== PF3D7_0106300 (Calcium-transporting ATPase) in Plasmodium falciparum ==

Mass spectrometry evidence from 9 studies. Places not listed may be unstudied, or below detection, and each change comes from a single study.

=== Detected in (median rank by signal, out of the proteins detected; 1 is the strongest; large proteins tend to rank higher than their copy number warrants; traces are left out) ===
gametocytes	no. 180 of 4300 (1 study)
stage V gametocytes	no. 210 of 2300 (1 study)
cultured cells	no. 290 of 3500 (3 studies, 140 to 370)
cultured cells (Plasmodium falciparum with Homo sapiens)	no. 360 of 2500 (1 study)
asexual blood stage (Plasmodium falciparum with Homo sapiens)	no. 570 of 5900 (1 study)

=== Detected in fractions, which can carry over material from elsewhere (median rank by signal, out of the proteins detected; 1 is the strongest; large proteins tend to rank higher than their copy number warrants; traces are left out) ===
gametocytes, 45-60% sucrose fraction	no. 48 of 1700 (1 study)
gametocytes, 35-45% sucrose fraction	no. 67 of 1700 (1 study)
gametocytes, 25-35% sucrose fraction	no. 100 of 1600 (1 study)

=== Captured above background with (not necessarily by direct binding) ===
rapalog-induced miniTurbo recruitment to PfVAP vs no rapalog — streptavidin pull-downs from Plasmodium falciparum 3D7 blood-stage parasites expressing 2xFKBP-PfVAP and FRB-miniTurbo — 2.8-fold (n=3)
PhIL1-BirA-GFP with biotin vs wild-type 3D7 with biotin — streptavidin pull-downs from Plasmodium falciparum PfPhIL1-BirA-GFP blood-stage parasites vs streptavidin pull-downs from Plasmodium falciparum 3D7 blood-stage parasites — 2.8-fold (n=2)